Gallus gallus CARMIL1 – Uncharacterized protein

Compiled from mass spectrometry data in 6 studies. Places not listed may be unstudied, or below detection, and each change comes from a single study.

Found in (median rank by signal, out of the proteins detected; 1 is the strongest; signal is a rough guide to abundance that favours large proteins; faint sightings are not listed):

- brain; rank 1700 of 6300 (1 study)
- bursa of Fabricius (Gallus gallus with Reticuloendotheliosis virus); rank 2100 of 5600 (1 study)
- chondrogenic micromass culture; rank 2200 of 5900 (1 study)
- embryonic fibroblasts; rank 1400 of 2300 (1 study)
- midbrain; rank 4000 of 5800 (1 study)

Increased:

- chondrogenic micromass cultures from chicken embryonic limb bud chondroprogenitor cells; day 15 vs day 1 of chondrogenic culture: 1.7x (n=3)

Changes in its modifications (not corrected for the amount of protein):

- S1346 phosphorylation (A0A1D5P3Y7): chicken embryos (blastoderm); cold storage at 16 °C for 1 day vs fresh: 1.7x lower (n=3)
- S1346 phosphorylation (A0A1D5P3Y7): chicken embryos (blastoderm); diapause (cold storage at 16 °C for about a week) vs fresh: 1.5x lower (n=3)